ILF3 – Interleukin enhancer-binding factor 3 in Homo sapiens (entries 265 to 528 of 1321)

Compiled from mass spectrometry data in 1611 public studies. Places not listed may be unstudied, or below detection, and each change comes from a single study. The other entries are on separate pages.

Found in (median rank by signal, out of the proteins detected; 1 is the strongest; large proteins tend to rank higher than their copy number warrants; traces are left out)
- LS174T cells — rank 160 of 4700 (2 studies, 120 to 200)
- CD3+ T cells — rank 130 of 3100 (1 study)
- regulatory T cells — rank 130 of 3100 (1 study)
- NCI-H660 cells — rank 230 of 9500 (1 study)
- valve interstitial cells — rank 210 of 7600 (1 study)
- MO3.13 cells — rank 100 of 1800 (4 studies, 55 to 190)
- chronic lymphocytic leukemia cells — rank 150 of 3800 (3 studies, 130 to 180)
- U251 cells — rank 180 of 5400 (3 studies, 140 to 210)
- astrocytes — rank 150 of 4000 (3 studies, 100 to 420)
- prostate tumor xenograft — rank 93 of 1500 (1 study)
- neuroblastoma cells — rank 120 of 2700 (2 studies, 77 to 170)
- frontal lobe — rank 130 of 3000 (1 study)
- HFFF2 cells — rank 200 of 6700 (1 study)
- craniopharyngioma — rank 140 of 3600 (1 study)
- MOLT-16 cells — rank 140 of 3400 (1 study)
- SK-N-SH cells (Homo sapiens with Japanese encephalitis virus) — rank 140 of 3200 (1 study)
- LPS141 cells — rank 200 of 6600 (1 study)
- MDA-MB-231 cells — rank 160 of 4100 (40 studies, middle half 120 to 320)
- SU-DIPGXIII cells — rank 120 of 2600 (1 study)
- iPSC-derived astrocytes — rank 200 of 6800 (4 studies, 90 to 210)
- A-498 cells — rank 180 of 5300 (2 studies, 140 to 220)
- PSN1 cells — rank 230 of 8900 (1 study)
- KCNR cells — rank 230 of 8700 (1 study)
- lymphoblastoid cells — rank 150 of 3600 (2 studies, 130 to 170)
- MCF7 cells — rank 160 of 4100 (38 studies, middle half 130 to 350)
- BT-549 cells — rank 190 of 5900 (4 studies, 110 to 460)
- cartilage chondrocytes — rank 140 of 3100 (1 study)
- activated CD4+ T cells — rank 150 of 3400 (1 study)
- MM.1S cells — rank 180 of 5400 (7 studies, 110 to 500)
- LOUCY cells — rank 150 of 3600 (1 study)
- prostate cancer organoids — rank 210 of 7100 (1 study)
- SK-N-BE(2) cells — rank 200 of 6600 (2 studies, 29 to 380)
- conventional CD4+ T cells — rank 140 of 3000 (1 study)
- ovarian clear cell carcinoma cells — rank 200 of 6100 (1 study)
- HL-60 cells — rank 160 of 3900 (4 studies, 110 to 260)
- peripheral blood mononuclear cells — rank 200 of 5900 (5 studies, 120 to 650)
- MelJuSo cells — rank 180 of 5000 (2 studies, 99 to 260)
- NCI-H1975 cells — rank 190 of 5500 (2 studies, 140 to 240)
- MUTZ-3 cells — rank 160 of 4200 (1 study)
- H460 cells — rank 180 of 4800 (2 studies, 160 to 190)
- HUVEC — rank 200 of 6000 (7 studies, 130 to 370)
- SUM159PT cells — rank 190 of 5600 (6 studies, 48 to 340)
- differentiated SH-SY5Y cells — rank 93 of 1300 (1 study)
- ovarian tumor — rank 220 of 7300 (3 studies, 100 to 330)
- luminal progenitor cells — rank 200 of 5800 (1 study)
- glioblastoma stem cells — rank 140 of 2900 (2 studies, 100 to 180)
- SW620 cells — rank 180 of 5000 (6 studies, 100 to 340)
- PNT1A cells — rank 190 of 5300 (1 study)
- BJ-5ta cells — rank 210 of 6400 (1 study)
- A1847 cells — rank 170 of 4400 (1 study)
- CD4+ T cells — rank 140 of 2700 (5 studies, 50 to 160)
- MAST109 cells — rank 240 of 8700 (1 study)
- SK-N-SH cells (Homo sapiens with West Nile virus) — rank 150 of 3200 (1 study)
- intermediate monocytes — rank 170 of 4100 (1 study)
- bone marrow plasma cells — rank 190 of 4900 (2 studies, 100 to 280)
- MDA-MB-231-LM2 cells — rank 200 of 5600 (1 study)
- iPSC-derived endothelial cells — rank 220 of 6700 (1 study)
- C1R cells — rank 130 of 2200 (1 study)
- N/TERT keratinocytes — rank 180 of 4700 (1 study)
- NT2 cells — rank 210 of 6100 (2 studies, 210 to 220)
- iPSC-derived cortical neurons — rank 200 of 5500 (2 studies, 170 to 230)
- QBI-293 cells — rank 230 of 7000 (1 study)
- A549 cells (Homo sapiens with Influenza B virus) — rank 200 of 5300 (1 study)
- Calu-3 cells — rank 240 of 7400 (2 studies, 83 to 390)
- THP-1 cells (Homo sapiens with Semliki Forest virus) — rank 190 of 4900 (1 study)
- HepG2 cells — rank 210 of 6000 (20 studies, middle half 110 to 360)
- blood outgrowth endothelial cells — rank 250 of 8300 (1 study)
- OKF6/TERT1 cells — rank 180 of 4100 (1 study)
- mobilized peripheral blood CD34+ cells — rank 260 of 8300 (1 study)
- SK-MEL-2 cells — rank 230 of 6600 (1 study)
- Huh7 cells — rank 230 of 6500 (14 studies, middle half 150 to 300)
- ARPE-19 cells — rank 230 of 6600 (2 studies, 86 to 370)
- U2OS cells — rank 200 of 4800 (20 studies, middle half 130 to 270)
- bladder cancer cell lines — rank 200 of 4900 (1 study)
- HSC-6 cells — rank 160 of 3200 (1 study)
- ECRF24 cells — rank 160 of 3300 (1 study)
- cholangiocytes — rank 240 of 7500 (1 study)
- SK-MEL-147 cells — rank 250 of 8000 (1 study)
- meibomian gland carcinoma cells — rank 170 of 3800 (1 study)
- ReN-derived astrocytes — rank 140 of 2300 (1 study)
- NCH82 cells — rank 140 of 2600 (1 study)
- ovarian carcinoma — rank 190 of 4400 (1 study)
- retinal pigment epithelium — rank 240 of 7100 (1 study)
- SW1463 cells — rank 260 of 8600 (1 study)
- midbrain organoids — rank 190 of 4400 (2 studies, 130 to 250)
- RMG-1 cells — rank 140 of 2500 (1 study)
- AML cells — rank 220 of 5800 (4 studies, 99 to 280)
- UM-UC-3 cells — rank 190 of 4100 (2 studies, 150 to 220)
- WPMY-1 cells — rank 160 of 3100 (1 study)
- placenta barrier model — rank 240 of 7000 (1 study)
- A375R cells — rank 220 of 5600 (1 study)
- HT-1080 cells — rank 210 of 5000 (5 studies, 76 to 450)
- DAOY cells — rank 230 of 5900 (2 studies, 180 to 270)
- SUIT-2.028 cells — rank 120 of 1700 (1 study)
- KM12 cells — rank 220 of 5500 (2 studies, 94 to 340)
- Huh7 cells (Homo sapiens with SARS coronavirus) — rank 240 of 6500 (1 study)
- iPSC-derived midbrain progenitor cells — rank 240 of 6700 (1 study)
- enteroids — rank 240 of 6300 (1 study)
- brain microvascular endothelial cells — rank 210 of 4900 (5 studies, 160 to 350)
- HEL cells — rank 220 of 5500 (1 study)
- HMC3 cells — rank 270 of 8100 (2 studies, 260 to 280)
- colorectal cancer organoids — rank 200 of 4600 (4 studies, 140 to 240)
- H4 cells — rank 220 of 5100 (1 study)
- VM-Cub-1 cells — rank 150 of 2400 (1 study)
- Jurkat cells — rank 230 of 5600 (19 studies, middle half 150 to 310)
- PL45 cells — rank 150 of 2500 (1 study)
- patient-derived glioblastoma cells — rank 200 of 4100 (1 study)
- umbilical vein endothelial cells — rank 200 of 4100 (6 studies, 20 to 560)
- SCC-25 cells — rank 180 of 3300 (1 study)
- iPSC-derived cardiomyocyte differentiation culture — rank 200 of 4400 (1 study)
- DLD-1 cells — rank 190 of 3800 (9 studies, middle half 100 to 280)
- hepatic stellate cells — rank 250 of 6400 (1 study)
- dermal lymphatic endothelial cells — rank 210 of 4600 (1 study)
- fibroblasts — rank 230 of 5700 (6 studies, 140 to 450)
- brain organoids (Homo sapiens with Oropouche virus) — rank 230 of 5200 (1 study)
- aortic endothelial cells — rank 250 of 6100 (2 studies, 180 to 320)
- dentate gyrus — rank 220 of 4900 (1 study)
- Calu-3 cells (Homo sapiens with Severe acute respiratory syndrome coronavirus 2) — rank 270 of 7400 (4 studies, 110 to 550)
- OVCAR-8 cells — rank 250 of 6000 (3 studies, 150 to 350)
- A549 cells — rank 250 of 6100 (32 studies, middle half 180 to 330)
- ACH-3P cells — rank 160 of 2600 (1 study)
- hCMEC/D3 cells — rank 240 of 5500 (2 studies, 160 to 320)
- NCI-H838 cells — rank 180 of 3100 (1 study)
- OV81.2 cells — rank 270 of 7200 (1 study)
- H226 cells — rank 180 of 3100 (1 study)
- kidney tubulointerstitium — rank 270 of 6800 (1 study)
- UPMM2 cells — rank 180 of 3000 (1 study)
- BT-474 cells — rank 250 of 5800 (4 studies, 91 to 340)
- SUP-T1 cells — rank 170 of 2700 (2 studies, 130 to 210)
- MCF7 and T47D cells — rank 280 of 7400 (1 study)
- breast cell lines — rank 160 of 2300 (1 study)
- hTERT RPE-1 cells — rank 280 of 7100 (3 studies, 240 to 320)
- THP-1 cells — rank 220 of 4600 (18 studies, middle half 150 to 300)
- 143B cells — rank 220 of 4500 (1 study)
- SK-MEL-239 cells — rank 230 of 4700 (1 study)
- K562 cells — rank 260 of 6000 (22 studies, middle half 180 to 290)
- LNCaP AI cells — rank 270 of 6700 (1 study)
- DU145 cells — rank 260 of 6200 (2 studies, 240 to 290)
- NCM460 cells — rank 120 of 1300 (1 study)
- leukemic stem/progenitor cells — rank 300 of 7800 (1 study)
- tumor-associated macrophages — rank 230 of 4700 (2 studies, 190 to 270)
- dermal microvascular endothelial cells — rank 270 of 6700 (2 studies, 130 to 410)
- breast tumor — rank 190 of 3200 (9 studies, middle half 160 to 350)
- 22Rv1 cells — rank 240 of 5100 (9 studies, middle half 160 to 280)
- OPM-2 cells — rank 300 of 8100 (1 study)
- RPTEC/TERT1 cells — rank 190 of 3300 (2 studies, 150 to 240)
- honeycomb cyst airway — rank 200 of 3500 (1 study)
- HFE cells — rank 140 of 1700 (1 study)
- ACHN cells — rank 200 of 3400 (1 study)
- H1299 cells — rank 290 of 7300 (3 studies, 230 to 1400)
- HT-29 cells — rank 290 of 7100 (6 studies, 160 to 350)
- Huh7 cells (Homo sapiens with MERS coronavirus) — rank 290 of 6900 (1 study)
- RPE1 cells — rank 190 of 3000 (5 studies, 100 to 260)
- RERF-LC-KJ cells — rank 200 of 3300 (1 study)
- SW1710 cells — rank 180 of 2500 (1 study)
- KM12C cells — rank 290 of 6800 (1 study)
- LP-1 cells — rank 320 of 8100 (1 study)
- AsPC-1 cells — rank 220 of 4000 (3 studies, 160 to 260)
- skin-derived mast cells — rank 220 of 4100 (1 study)
- nasal epithelium ALI culture — rank 230 of 4300 (1 study)
- bone marrow mesenchymal stem cells — rank 260 of 5500 (2 studies, 220 to 310)
- pancreatic tumor epithelium — rank 200 of 3200 (1 study)
- A549-ACE2 cells — rank 270 of 5700 (3 studies, 130 to 360)
- A549-ACE2 cells (Homo sapiens with Severe acute respiratory syndrome coronavirus 2) — rank 270 of 5700 (3 studies, 120 to 350)
- H441 cells — rank 310 of 7600 (3 studies, 130 to 460)
- HPDE cells — rank 180 of 2500 (1 study)
- H1688 cells — rank 170 of 2200 (1 study)
- nasal epithelium ALI culture (Homo sapiens with Severe acute respiratory syndrome coronavirus 2) — rank 240 of 4300 (1 study)
- SCaBER cells — rank 260 of 5400 (1 study)
- VCaP cells — rank 280 of 6300 (2 studies, 170 to 400)
- HUVEC-CS cells — rank 280 of 5900 (1 study)
- NUGC cells — rank 170 of 2200 (1 study)
- HBEC3-KT cells — rank 250 of 4600 (1 study)
- H1792 cells — rank 200 of 2900 (1 study)
- granulosa cells — rank 230 of 4000 (4 studies, 140 to 450)
- EGI-1 cells — rank 280 of 5800 (1 study)
- MKN cells — rank 180 of 2200 (1 study)
- JSQ-3 cells — rank 210 of 3300 (1 study)
- skeletal muscle myotubes — rank 220 of 3400 (2 studies, 170 to 270)
- OCI-AML3 cells — rank 270 of 5100 (2 studies, 110 to 420)
- NCI-H292 cells — rank 170 of 2000 (1 study)
- bronchial epithelial cells (Homo sapiens with Severe acute respiratory syndrome coronavirus 2) — rank 280 of 5400 (1 study)
- ChiPS4 cells — rank 230 of 3900 (1 study)
- bronchial epithelial cells (Homo sapiens with Severe acute respiratory syndrome-related coronavirus) — rank 280 of 5400 (1 study)
- THP-1 macrophages (Homo sapiens with Vaccinia virus) — rank 320 of 7200 (1 study)
- diffuse intrinsic pontine glioma cells — rank 190 of 2600 (1 study)
- BeWo b30 cells — rank 240 of 4000 (1 study)
- lung airway cells — rank 150 of 1500 (1 study)
- UMRC-2 cells — rank 190 of 2400 (1 study)
- Ishikawa cells — rank 280 of 5400 (2 studies, 180 to 370)
- skin mast cells — rank 210 of 2900 (1 study)
- adipose tissue mast cells — rank 210 of 3000 (1 study)
- colon organoids — rank 220 of 3300 (3 studies, 200 to 280)
- KM12SM cells — rank 320 of 6700 (1 study)
- HEK293A cells — rank 260 of 4400 (1 study)
- colon cancer cells — rank 300 of 6100 (1 study)
- stem cell-derived cardiomyocyte aggregates — rank 240 of 4000 (1 study)
- low-density neutrophils — rank 220 of 3200 (1 study)
- pluripotent stem cells — rank 290 of 5600 (1 study)
- HD-MB03 cells — rank 260 of 4300 (2 studies, 190 to 330)
- lymphoma cell lines — rank 380 of 9100 (1 study)
- RCC4 cells — rank 320 of 6300 (1 study)
- OVCAR-3 cells — rank 340 of 7300 (3 studies, 180 to 340)
- SUIT-2 cells — rank 190 of 2300 (2 studies, 140 to 240)
- IGROV1 cells — rank 290 of 5200 (1 study)
- MV4-11 cells — rank 320 of 6300 (6 studies, 110 to 1300)
- SW1990 cells — rank 340 of 7000 (1 study)
- Caco-2 cells — rank 270 of 4500 (7 studies, 120 to 1100)
- H1975 cells — rank 220 of 3000 (1 study)
- monocyte-derived mature dendritic cells (Homo sapiens with Human alphaherpesvirus 1) — rank 260 of 3900 (1 study)
- BLM cells — rank 360 of 7700 (1 study)
- iPSC-derived cardioids — rank 280 of 4600 (1 study)
- glioblastoma tumor — rank 230 of 3100 (1 study)
- lung tumor — rank 280 of 4700 (5 studies, 110 to 790)
- HGEK-16 gingival keratinocytes (Homo sapiens with Aggregatibacter actinomycetemcomitans) — rank 240 of 3300 (1 study)
- Huh7 xenograft tumor (Homo sapiens with Mus musculus) — rank 280 of 4400 (1 study)
- SiHa cells (Homo sapiens with Human papillomavirus type 16) — rank 260 of 3900 (1 study)
- AGS cells — rank 300 of 5300 (3 studies, 290 to 350)
- BT40 cells — rank 290 of 4600 (1 study)
- bronchial epithelial cells — rank 260 of 3700 (3 studies, 190 to 500)
- Huh1 cells — rank 320 of 5900 (2 studies, 290 to 350)
- Panc-1 cells — rank 310 of 5300 (9 studies, middle half 220 to 390)
- U-87 MG cells — rank 300 of 5200 (4 studies, 160 to 520)
- WI-38 cells — rank 210 of 2500 (1 study)
- mesenchymal stem cells — rank 300 of 4800 (4 studies, 250 to 500)
- HGEK-16 gingival keratinocytes — rank 240 of 3100 (1 study)
- OMM2.5 cells — rank 250 of 3400 (1 study)
- epithelial cells — rank 230 of 2900 (1 study)
- LM3 cells — rank 310 of 5300 (1 study)
- keratinocytes — rank 280 of 4100 (6 studies, 160 to 1200)
- THP-1 macrophages — rank 270 of 4000 (10 studies, middle half 220 to 430)
- EBC-1 cells — rank 310 of 5000 (2 studies, 270 to 340)
- HGEK-16 gingival keratinocytes (Homo sapiens with Aggregatibacter aphrophilus) — rank 260 of 3300 (1 study)
- trophectoderm stem cells — rank 240 of 3000 (1 study)
- mature monocyte-derived dendritic cells — rank 270 of 3800 (1 study)
- induced hepatocytes — rank 340 of 5900 (1 study)
- neuroepithelial stem cells — rank 250 of 3200 (1 study)
- iPSC-derived skeletal muscle cells — rank 150 of 1200 (1 study)
- hippocampal graft (Homo sapiens with Mus musculus) — rank 390 of 7600 (1 study)
- HCA2 fibroblasts — rank 200 of 2000 (1 study)
- OVSAHO cells — rank 320 of 5000 (1 study)
- HPAC cells — rank 220 of 2400 (3 studies, 190 to 330)
- HPAF-II cells — rank 240 of 2700 (3 studies, 220 to 240)
- monocyte-derived mature dendritic cells — rank 280 of 3900 (1 study)
- SNU-387 cells — rank 360 of 6300 (2 studies, 340 to 380)
- AMO-1 cells — rank 290 of 3900 (2 studies, 240 to 330)
- patient-derived tumoroids — rank 370 of 6600 (1 study)
- endometrium — rank 290 of 4000 (1 study)
- bone marrow mesenchymal stromal cells — rank 320 of 4800 (2 studies, 290 to 340)
- air-liquid interface bronchial epithelial cultures (Homo sapiens with Rhinovirus C) — rank 200 of 1900 (1 study)
- HPNE cells — rank 320 of 4900 (1 study)
- THP-1 cells (Homo sapiens with Mycobacterium marinum) — rank 250 of 3100 (1 study)
- Caki-2 cells — rank 260 of 3300 (1 study)
- HEK293T cells (Homo sapiens with Human immunodeficiency virus 1) — rank 130 of 800 (1 study)
- MFM223 and MDA-MB-231 cells — rank 390 of 6900 (1 study)
- cortical neurons — rank 220 of 2200 (1 study)
- mature monocyte-derived dendritic cells (Homo sapiens with human herpesvirus 2) — rank 290 of 3800 (1 study)
- mature monocyte-derived dendritic cells (Homo sapiens with human herpesvirus 1) — rank 290 of 3800 (1 study)
- osteoblasts — rank 400 of 7100 (1 study)
- CuFi-5 cells — rank 290 of 3700 (1 study)
- T cells — rank 290 of 3700 (7 studies, 140 to 820)
- A549-ACE2 cells (Homo sapiens with Severe acute respiratory syndrome-related coronavirus) — rank 360 of 5700 (1 study)
- HaCaT cells — rank 220 of 2100 (9 studies, middle half 140 to 390)
- HMy2.C1R cells — rank 420 of 7700 (1 study)